== wars2 tryptophanyl tRNA synthetase 2, mitochondrial, Danio rerio ==

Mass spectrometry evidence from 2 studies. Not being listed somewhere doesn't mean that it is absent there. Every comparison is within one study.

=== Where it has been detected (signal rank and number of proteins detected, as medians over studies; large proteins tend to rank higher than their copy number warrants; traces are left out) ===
• ventricle  no. 2400 of 5000 (1 study)
• atrium  no. 2800 of 5300 (1 study)
• sperm  no. 3000 of 4700 (1 study)